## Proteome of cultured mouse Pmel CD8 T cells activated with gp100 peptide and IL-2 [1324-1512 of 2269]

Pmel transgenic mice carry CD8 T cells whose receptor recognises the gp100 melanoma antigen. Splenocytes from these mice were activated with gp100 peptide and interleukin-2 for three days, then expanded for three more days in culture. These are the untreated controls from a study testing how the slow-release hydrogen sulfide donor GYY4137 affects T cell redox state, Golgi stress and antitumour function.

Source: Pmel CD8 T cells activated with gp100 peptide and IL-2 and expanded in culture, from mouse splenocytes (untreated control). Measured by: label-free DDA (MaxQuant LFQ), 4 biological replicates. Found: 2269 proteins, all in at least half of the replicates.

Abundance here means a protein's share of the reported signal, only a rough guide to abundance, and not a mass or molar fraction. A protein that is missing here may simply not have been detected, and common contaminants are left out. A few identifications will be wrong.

| Gene | Abundance (ppm) | Detected in |
| --- | --- | --- |
| Ppih | 84 | 4/4 |
| Vrk1 | 84 | 4/4 |
| Ppp3r1 | 84 | 4/4 |
| Ttc1 | 84 | 4/4 |
| Commd9 | 84 | 4/4 |
| Dpy30 | 84 | 4/4 |
| Luc7l2 | 83 | 4/4 |
| Clint1 | 83 | 4/4 |
| Ass1 | 83 | 4/4 |
| Vma22 | 83 | 4/4 |
| Pmpcb | 83 | 4/4 |
| Rasal3 | 83 | 4/4 |
| Pds5a | 83 | 4/4 |
| Dync1li1 | 82 | 4/4 |
| Eml2 | 82 | 4/4 |
| Alad | 82 | 4/4 |
| Stat4 | 82 | 4/4 |
| Pafah1b3 | 82 | 4/4 |
| Atp5mg | 81 | 4/4 |
| Pik3r1 | 81 | 4/4 |
| Edf1 | 81 | 4/4 |
| Uso1 | 81 | 4/4 |
| Hpcal1/Hpca | 81 | 4/4 |
| Nup58 | 81 | 4/4 |
| Psmg1 | 81 | 4/4 |
| Tradd | 81 | 4/4 |
| Niban1 | 81 | 4/4 |
| Gatad2a | 81 | 4/4 |
| Samm50 | 81 | 4/4 |
| Hacd3 | 81 | 4/4 |
| Prpf38a | 81 | 4/4 |
| Ctsc | 80 | 4/4 |
| Arrb1 | 80 | 4/4 |
| Ube2g1 | 80 | 4/4 |
| Ensa | 80 | 4/4 |
| Tmem14c | 79 | 4/4 |
| Elp1 | 79 | 4/4 |
| B4galnt1 | 79 | 4/4 |
| Rpl18 | 79 | 4/4 |
| Eno3 | 79 | 4/4 |
| Ythdf2 | 79 | 4/4 |
| Cherp | 79 | 3/4 |
| Nfkb2 | 78 | 4/4 |
| Fkbp5 | 78 | 4/4 |
| Mphosph10 | 78 | 4/4 |
| Nup107 | 78 | 4/4 |
| Slc16a1 | 78 | 4/4 |
| Gbp5 | 78 | 4/4 |
| Rpl24 | 78 | 4/4 |
| Zc3hav1 | 78 | 4/4 |
| Prim2 | 78 | 4/4 |
| Camk2d | 78 | 4/4 |
| Tubb2b/Tubb2a | 78 | 3/4 |
| Add1 | 78 | 4/4 |
| Uba6 | 78 | 4/4 |
| Gclm | 78 | 4/4 |
| Atad1 | 77 | 4/4 |
| Pole3 | 77 | 4/4 |
| Ifi35 | 77 | 4/4 |
| Vps26b | 77 | 4/4 |
| Dck | 77 | 4/4 |
| Mrto4 | 77 | 4/4 |
| Add3 | 76 | 4/4 |
| Iars2 | 76 | 4/4 |
| Pmpca | 76 | 4/4 |
| Smarce1 | 76 | 4/4 |
| Nckap1l | 76 | 4/4 |
| Cdc5l | 76 | 4/4 |
| Cstb | 76 | 4/4 |
| Hnrnph2 | 76 | 4/4 |
| Mettl26 | 75 | 4/4 |
| Thumpd3 | 75 | 4/4 |
| Nup35 | 75 | 4/4 |
| Sqstm1 | 75 | 4/4 |
| Sh3bgrl | 75 | 4/4 |
| Gusb | 75 | 4/4 |
| Nln | 75 | 4/4 |
| Ufd1 | 74 | 4/4 |
| Hibadh | 74 | 4/4 |
| Lypla1 | 74 | 4/4 |
| Ptgr3 | 74 | 4/4 |
| Acadm | 74 | 4/4 |
| Dcaf7 | 74 | 2/4 |
| Rfc5 | 74 | 4/4 |
| Arln | 74 | 4/4 |
| Phpt1 | 74 | 4/4 |
| Eif2b1 | 74 | 4/4 |
| Pola1 | 74 | 4/4 |
| Usp39 | 74 | 4/4 |
| Rab4b | 74 | 4/4 |
| Pde12 | 73 | 4/4 |
| Emc8 | 73 | 3/4 |
| Fnta | 73 | 4/4 |
| Hccs | 73 | 4/4 |
| Prmt5 | 73 | 4/4 |
| Gimap8 | 73 | 4/4 |
| Cast | 73 | 4/4 |
| Nup88 | 73 | 4/4 |
| Timm23 | 73 | 4/4 |
| Isoc2a | 72 | 4/4 |
| Ptpn18 | 72 | 4/4 |
| Gorasp2 | 72 | 4/4 |
| Mcmbp | 72 | 4/4 |
| Zc3h15 | 72 | 4/4 |
| Hdhd2 | 72 | 4/4 |
| Irgm1 | 72 | 4/4 |
| Ppp6r3 | 72 | 4/4 |
| Pdlim2 | 72 | 4/4 |
| Samsn1 | 72 | 4/4 |
| Ptrh2 | 72 | 4/4 |
| Pola2 | 72 | 4/4 |
| Mms19 | 72 | 4/4 |
| Cyp51a1 | 72 | 4/4 |
| Pef1 | 72 | 4/4 |
| Utp18 | 72 | 4/4 |
| Imp3 | 72 | 3/4 |
| Kif15 | 72 | 4/4 |
| Golph3 | 71 | 4/4 |
| Mpdu1 | 71 | 4/4 |
| Arhgef2 | 71 | 4/4 |
| Babam1 | 71 | 4/4 |
| Ppp1cb | 71 | 3/4 |
| Gng2 | 71 | 2/4 |
| Por | 71 | 4/4 |
| Dnttip2 | 71 | 4/4 |
| Cnot1 | 71 | 4/4 |
| Aaas | 71 | 4/4 |
| Lrrc8c | 71 | 4/4 |
| Gtf2i | 70 | 4/4 |
| Pold3 | 70 | 4/4 |
| Crkl | 70 | 4/4 |
| Seh1l | 70 | 4/4 |
| Sdf4 | 70 | 4/4 |
| Pin1 | 70 | 3/4 |
| Vps4b | 70 | 4/4 |
| Mrpl41 | 70 | 3/4 |
| Rsu1 | 70 | 4/4 |
| Acadvl | 70 | 4/4 |
| Rnpep | 70 | 4/4 |
| Clk3 | 70 | 4/4 |
| Ubash3a | 70 | 4/4 |
| Sar1b | 69 | 4/4 |
| Mrpl10 | 69 | 4/4 |
| Hdac2 | 69 | 3/4 |
| Lsm14a | 69 | 4/4 |
| Ubqln2 | 69 | 4/4 |
| Rpia | 69 | 4/4 |
| Cul3 | 69 | 4/4 |
| Apip | 68 | 4/4 |
| Preb | 68 | 4/4 |
| Ctnnbl1 | 68 | 4/4 |
| Srpra | 68 | 4/4 |
| Erp44 | 68 | 4/4 |
| Msmo1 | 68 | 4/4 |
| Fdxr | 68 | 4/4 |
| Mtdh | 68 | 4/4 |
| Dpf2 | 68 | 4/4 |
| Pus1 | 68 | 4/4 |
| Fip1l1 | 68 | 4/4 |
| Pus7 | 68 | 4/4 |
| G3bp2 | 68 | 4/4 |
| Arf4 | 68 | 4/4 |
| Dnpep | 68 | 4/4 |
| Emc1 | 67 | 4/4 |
| Nup85 | 67 | 4/4 |
| Prkch | 67 | 4/4 |
| Basp1 | 67 | 4/4 |
| Cd48 | 67 | 4/4 |
| Huwe1 | 67 | 4/4 |
| Ipo4 | 67 | 4/4 |
| Ap1m1 | 67 | 4/4 |
| Gemin6 | 67 | 4/4 |
| Vav1 | 67 | 4/4 |
| Sh3gl1 | 67 | 4/4 |
| Luc7l3 | 67 | 4/4 |
| Sec13 | 67 | 4/4 |
| Utp4 | 66 | 4/4 |
| Tecr | 66 | 3/4 |
| Ddi2 | 66 | 4/4 |
| Cul2 | 66 | 4/4 |
| Gna13 | 66 | 4/4 |
| Ranbp9 | 66 | 4/4 |
| Nifk | 66 | 4/4 |
| Nae1 | 66 | 4/4 |
| Tsr1 | 66 | 4/4 |
| Eif2b4 | 66 | 4/4 |
| Sgta | 65 | 4/4 |
| Aco1 | 65 | 4/4 |
| Lrrc40 | 65 | 4/4 |